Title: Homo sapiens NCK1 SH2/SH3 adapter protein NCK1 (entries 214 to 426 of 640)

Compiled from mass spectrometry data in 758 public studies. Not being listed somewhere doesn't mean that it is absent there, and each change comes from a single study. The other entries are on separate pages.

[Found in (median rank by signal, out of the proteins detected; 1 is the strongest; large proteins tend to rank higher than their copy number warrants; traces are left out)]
BxPC-3 cells: no. 1900 of 3400 (2 studies)
lung: no. 2800 of 7300 (4 studies, 2500 to 4900)
iPSC-derived midbrain dopaminergic neurons: no. 2700 of 6800 (2 studies, 2200 to 3200)
renal proximal tubular epithelial cells: no. 2900 of 7500 (1 study)
neuroblastoma cells: no. 2000 of 3800 (1 study)
1BR3-hTERT cells: no. 2900 of 7400 (1 study)
CD8+ T cell clones: no. 1800 of 2800 (1 study)
double-positive cells: no. 2500 of 5800 (1 study)
induced pluripotent stem cells: no. 2900 of 7800 (12 studies, middle half 2500 to 3500)
LNCaP cells: no. 2700 of 6400 (4 studies, 2300 to 2900)
brain microvascular endothelial cells: no. 2300 of 4900 (5 studies, 2200 to 2500)
neural progenitor cells: no. 2900 of 7300 (3 studies, 2500 to 3400)
Hs 578T cells: no. 2500 of 5600 (2 studies, 1100 to 4000)
renal proximal tubular epithelial cells (Homo sapiens with BK polyomavirus): no. 2900 of 7500 (1 study)
trophectoderm stem cells: no. 1800 of 3000 (1 study)
MCF7 and T47D cells: no. 2900 of 7400 (1 study)
K029A cells: no. 2700 of 6600 (1 study)
SK-MEL-239 cells: no. 2300 of 4700 (1 study)
AC16 cells: no. 2700 of 6500 (2 studies, 2300 to 3100)
foreskin fibroblasts: no. 2900 of 7200 (1 study)
embryonic stem cells: no. 3000 of 8100 (4 studies, 2600 to 3600)
NB1 cells: no. 3100 of 8300 (2 studies, 2700 to 3500)
fibroblasts: no. 2800 of 6800 (5 studies, 1800 to 3300)
liver metastasis: no. 2800 of 7000 (1 study)
ARPE-19 cells: no. 2700 of 6600 (2 studies, 2700 to 2800)
neurons: no. 2600 of 5800 (1 study)
rectal cancer: no. 2100 of 4000 (1 study)
U-87 MG cells: no. 3000 of 7900 (2 studies, 2600 to 3500)
PC-3 cells: no. 2900 of 7200 (6 studies, 1500 to 3500)
SCaBER cells: no. 2500 of 5400 (1 study)
mesenchymal stem cells: no. 2800 of 6900 (2 studies)
adipose tissue mast cells: no. 1900 of 3000 (1 study)
HAP1 cells: no. 2900 of 7100 (9 studies, middle half 2400 to 3200)
A431 cells: no. 3000 of 7900 (3 studies, 1900 to 4400)
SKOV3-IP1 cells: no. 2700 of 6300 (1 study)
liver sinusoidal endothelial cells: no. 2800 of 6800 (1 study)
K562 cells: no. 2900 of 6900 (17 studies, middle half 2300 to 3800)
UM-UC-3 cells: no. 2500 of 5200 (1 study)
HSB-2 cells: no. 2000 of 3300 (1 study)
MOLT-16 cells: no. 2000 of 3400 (1 study)
OECM-1 cells: no. 2800 of 6700 (1 study)
HaCaT cells: no. 2900 of 7100 (4 studies, 2500 to 3000)
OVCAR-3 cells: no. 3200 of 8700 (2 studies, 1900 to 4500)
HT-1080 cells: no. 2500 of 5000 (5 studies, 1700 to 3500)
pancreatic stroma: no. 2600 of 5300 (1 study)
neural stem cells: no. 3200 of 8400 (2 studies, 2900 to 3500)
MV4-11 cells: no. 3000 of 7000 (4 studies, 2000 to 3800)
primary hepatocytes: no. 2600 of 5400 (2 studies)
iPSC-derived cardiomyocytes: no. 2900 of 6500 (3 studies, 2600 to 3800)
CD3+ T cells: no. 2000 of 3100 (1 study)
breast: no. 2900 of 6600 (2 studies)
organotypic epidermis: no. 2900 of 6700 (1 study)
osteoblasts: no. 3000 of 7100 (1 study)
exocrine pancreas: no. 2700 of 5800 (2 studies, 2600 to 2900)
SW620 cells: no. 2900 of 6800 (3 studies, 2600 to 3600)
neutrophils: no. 2000 of 3200 (3 studies, 1400 to 2200)
colon mucosa: no. 2400 of 4600 (2 studies, 1600 to 3200)
HT-29 cells: no. 3300 of 8300 (4 studies, 2600 to 3800)
low-density neutrophils: no. 2000 of 3100 (1 study)
THP-1 cells: no. 2800 of 6100 (9 studies, middle half 2500 to 3100)
oral squamous cell carcinoma: no. 2400 of 4600 (1 study)
femoral artery: no. 2200 of 3600 (1 study)
AsPC-1 cells: no. 2900 of 6700 (1 study)
T47D cells: no. 2700 of 5600 (5 studies, 1800 to 3900)
MCF-7 cells: no. 2900 of 6400 (19 studies, middle half 2500 to 3100)
bile duct: no. 2400 of 4600 (1 study)
hTERT RPE-1 cells: no. 3200 of 7800 (2 studies)
BJ-5ta cells: no. 2900 of 6400 (1 study)
Hep3B2.1-7 cells: no. 2900 of 6600 (1 study)
HepG2 cells: no. 3200 of 7800 (12 studies, middle half 3100 to 3700)
pancreatic tumor: no. 3300 of 8200 (2 studies, 3200 to 3300)
MOLM-13 cells: no. 2800 of 5800 (3 studies, 1700 to 3800)
iPSC-derived cortical neurons: no. 2700 of 5500 (2 studies, 2000 to 3400)
ovarian tumor: no. 3100 of 7300 (3 studies, 2300 to 3400)
thymus: no. 2000 of 3100 (1 study)
P12-ICHIKAWA cells: no. 2100 of 3300 (1 study)
colorectal tumor: no. 3300 of 8000 (2 studies, 2500 to 4000)
iPSC-derived neuronal cells: no. 3200 of 7600 (1 study)
tear fluid: no. 2000 of 3100 (3 studies, 1900 to 2100)
SK-BR-3 cells: no. 2700 of 5700 (2 studies, 2300 to 3200)
MDA-MB-468 cells: no. 3000 of 6700 (3 studies, 3000 to 4200)
bone marrow mesenchymal stromal cells: no. 2800 of 5800 (1 study)
HFFF-TERT fibroblasts: no. 3000 of 6900 (2 studies, 2800 to 3300)
brain: no. 2500 of 4700 (3 studies, 1300 to 2700)
iPSC-derived astrocytes (Homo sapiens with JC polyomavirus): no. 3200 of 7600 (1 study)
Kasumi-1 cells: no. 2600 of 5000 (2 studies, 1900 to 3400)
COR-L24 cells: no. 3400 of 8500 (1 study)
HPAF-II cells: no. 2600 of 4900 (1 study)
cartilage chondrocytes: no. 2100 of 3100 (1 study)
TIG-3 cells: no. 3000 of 6700 (1 study)
mature monocyte-derived dendritic cells: no. 2300 of 3800 (1 study)
umbilical vein endothelial cells: no. 2800 of 5900 (3 studies, 2200 to 3900)
colon cancer cells: no. 2900 of 6100 (1 study)
monocyte-derived mature dendritic cells: no. 2300 of 3900 (1 study)
Flp-In T-REx 293 cells: no. 3400 of 8300 (1 study)
A549 cells: no. 3200 of 7300 (17 studies, middle half 2400 to 3700)
left ventricle: no. 3000 of 6200 (3 studies, 2700 to 4700)
cortical organoids: no. 2600 of 4900 (3 studies, 1800 to 2800)
SCC13 cells: no. 2500 of 4400 (1 study)
22Rv1 cells: no. 3100 of 6700 (3 studies, 3000 to 3500)
pluripotent stem cells: no. 2800 of 5600 (1 study)
HFFF-TERT fibroblasts (Homo sapiens with Vaccinia virus): no. 3200 of 6900 (2 studies, 3000 to 3300)
HaCaT cells (Homo sapiens with Human alphaherpesvirus 1): no. 2900 of 5800 (1 study)
HCT116 cells: no. 3100 of 6700 (18 studies, middle half 2900 to 3600)
BT-474 cells: no. 2900 of 5800 (4 studies, 2000 to 3600)
NCI-H2030 cells: no. 2900 of 5600 (2 studies, 2300 to 3400)
myotubes: no. 2600 of 4800 (1 study)
Huh7 cells: no. 3300 of 7700 (6 studies, 2400 to 4000)
granulosa cells: no. 2900 of 5700 (1 study)
SW1990 cells: no. 3200 of 7000 (1 study)
MDA-MB-231 cells: no. 3000 of 6000 (18 studies, middle half 2500 to 3300)
colorectal adenoma: no. 2800 of 5200 (2 studies, 2200 to 3300)
CD34+ hematopoietic stem/progenitor cells: no. 3200 of 7000 (1 study)
SK-N-SH cells (Homo sapiens with Severe acute respiratory syndrome coronavirus 2): no. 2600 of 4600 (1 study)
A549-ACE2 cells (Homo sapiens with Severe acute respiratory syndrome coronavirus 2): no. 2900 of 5700 (2 studies, 2200 to 3600)
NCI-H1975 cells: no. 3400 of 7900 (1 study)
patient-derived tumoroids: no. 3100 of 6600 (1 study)
iPSC-derived neural cells: no. 3500 of 8300 (1 study)
astrocytes (Homo sapiens with Severe acute respiratory syndrome coronavirus 2): no. 2900 of 5600 (1 study)
H460 cells: no. 3100 of 6500 (1 study)
RKO cells: no. 3200 of 7000 (5 studies, 2800 to 3800)
LM2 cells: no. 3300 of 7400 (1 study)
aortic valve: no. 2400 of 3800 (1 study)
bladder cancer cell lines: no. 2700 of 4900 (1 study)
A375R cells: no. 2900 of 5600 (1 study)
transplanted colon organoids: no. 3200 of 6700 (1 study)
limbal epithelial stem cells: no. 2500 of 4100 (1 study)
astrocytes: no. 2700 of 4800 (2 studies, 2400 to 3000)
MD55A3 cells: no. 3400 of 7700 (1 study)
skeletal muscle myotubes: no. 2200 of 3300 (1 study)
lung microvascular endothelial cells: no. 2600 of 4600 (1 study)
KM12 cells: no. 2900 of 5500 (2 studies, 2700 to 3100)
astrocytes (Homo sapiens with Human immunodeficiency virus 1 with Severe acute respiratory syndrome coronavirus 2): no. 2900 of 5600 (1 study)
HPNE cells: no. 2800 of 4900 (1 study)
adrenal gland: no. 3300 of 6900 (2 studies, 2700 to 3800)
SNU-C5 cells (Homo sapiens with Escherichia coli): no. 3800 of 9100 (1 study)
kidney tubules: no. 2800 of 5000 (1 study)
NBL-S cells: no. 2500 of 3900 (1 study)
colon organoids: no. 3400 of 7500 (1 study)
brainstem: no. 2500 of 4000 (1 study)
HEK293T cells: no. 3200 of 6400 (26 studies, middle half 2500 to 3600)
articular chondrocytes: no. 3400 of 7200 (1 study)
ME-1 cells: no. 3000 of 5800 (1 study)
stratum corneum: no. 2400 of 3500 (1 study)
BLM cells: no. 3500 of 7700 (1 study)
iPSC-derived cardioids: no. 2700 of 4600 (1 study)
monocyte-derived mature dendritic cells (Homo sapiens with Human alphaherpesvirus 2): no. 2500 of 3900 (1 study)
bone marrow plasma cells: no. 3100 of 5900 (1 study)
colon goblet cells: no. 3300 of 6800 (1 study)
keratinocytes: no. 2600 of 4100 (4 studies, 2500 to 2600)
KYSE-270 cells: no. 3700 of 8300 (1 study)
induced neurons: no. 3500 of 7600 (3 studies, 2900 to 3900)
CD4+ T cells: no. 3600 of 7700 (2 studies, 2100 to 5000)
medulloblastoma: no. 3600 of 7700 (2 studies, 3400 to 3700)
HFFF2 cells: no. 3300 of 6700 (1 study)
pericytes (Homo sapiens with Severe acute respiratory syndrome coronavirus 2): no. 3300 of 6500 (1 study)
SH-SY5Y cells: no. 3600 of 7500 (12 studies, middle half 2700 to 3800)
BE(2)-C cells: no. 3500 of 7400 (1 study)
LS174T cells: no. 3200 of 6000 (1 study)
CD4+ CAR-T cells: no. 2900 of 5100 (1 study)
SNU-C5 cells: no. 3700 of 8000 (1 study)
A549 cells (Homo sapiens with Influenza A virus): no. 3800 of 8600 (3 studies, 3400 to 4800)
mature monocyte-derived dendritic cells (Homo sapiens with human herpesvirus 2): no. 2600 of 3800 (1 study)
medulloblastoma tumor: no. 3800 of 8300 (1 study)
mature monocyte-derived dendritic cells (Homo sapiens with human herpesvirus 1): no. 2500 of 3800 (1 study)
PNT1A cells: no. 3000 of 5300 (1 study)
prefrontal cortex: no. 3800 of 8500 (1 study)
KG-1a cells: no. 3200 of 6000 (1 study)
bronchoalveolar lavage fluid: no. 2800 of 4600 (1 study)
cerebellum: no. 2600 of 3800 (2 studies, 2500 to 2700)
mesangial cells: no. 3500 of 6800 (1 study)
kidney: no. 3100 of 5400 (2 studies, 2900 to 3300)
HMy2.C1R cells: no. 3700 of 7700 (1 study)
heart left ventricle: no. 3500 of 6800 (2 studies, 3400 to 3500)
temporal cortex: no. 2900 of 4800 (2 studies, 2300 to 3600)
VCaP cells: no. 3300 of 6300 (2 studies, 3100 to 3600)
urothelial tumoroids: no. 2600 of 3800 (1 study)
iPSC-derived myoblasts: no. 3200 of 5700 (1 study)
AGS cells: no. 3400 of 6400 (2 studies, 3100 to 3700)
N/TERT keratinocytes: no. 2900 of 4700 (1 study)
MDA-MB-415 cells: no. 2700 of 4000 (1 study)
pericytes (Homo sapiens with Human immunodeficiency virus 1 with Severe acute respiratory syndrome coronavirus 2): no. 3400 of 6500 (1 study)
MDA-MB-231-LM2 cells: no. 3200 of 5600 (1 study)
HBEC3-KT cells: no. 2900 of 4600 (1 study)
MFM223 and MDA-MB-231 cells: no. 3600 of 6900 (1 study)
naive pluripotent stem cells: no. 2800 of 4300 (1 study)
patient-derived glioblastoma cells: no. 2700 of 4100 (1 study)
OCI-AML3 cells: no. 3000 of 5100 (2 studies, 2700 to 3400)
monocyte-derived mature dendritic cells (Homo sapiens with Human alphaherpesvirus 1): no. 2700 of 3900 (1 study)
gastric cancer cell lines: no. 3700 of 7500 (1 study)
soleus muscle: no. 2900 of 4700 (2 studies, 1900 to 4000)
Huh7 cells (Homo sapiens with MERS coronavirus): no. 3600 of 6900 (1 study)
SET-2 cells: no. 3300 of 5900 (1 study)
U-937 cells: no. 3500 of 6400 (3 studies, 2600 to 3600)
right atrium: no. 3100 of 5200 (1 study)
A375 cells: no. 3400 of 6200 (9 studies, middle half 2700 to 3600)
liver: no. 3100 of 5100 (11 studies, middle half 2600 to 3400)
kidney cortex: no. 3400 of 6200 (1 study)
EGI-1 cells: no. 3300 of 5800 (1 study)
UT-7 cells: no. 3300 of 5900 (1 study)
HK-2 cells: no. 3000 of 4600 (2 studies, 2900 to 3000)
451Lu cells: no. 2700 of 4000 (1 study)
peripheral blood leukocytes: no. 2800 of 4100 (1 study)
NT2-D1 cells: no. 3000 of 4800 (1 study)
KGN cells: no. 3000 of 4600 (2 studies, 2800 to 3100)
D283 Med cells: no. 4300 of 9600 (1 study)
Huh7 cells (Homo sapiens with SARS coronavirus): no. 3600 of 6500 (1 study)
hESC-derived organoids: no. 3700 of 7200 (1 study)
LGG275 astrocytoma cells: no. 3200 of 5300 (1 study)
valve interstitial cells: no. 3900 of 7600 (1 study)
LM3 cells: no. 3200 of 5300 (1 study)
SK-N-BE(2) cells: no. 3700 of 6800 (2 studies, 3200 to 4100)
SK-MEL-147 cells: no. 4000 of 8000 (1 study)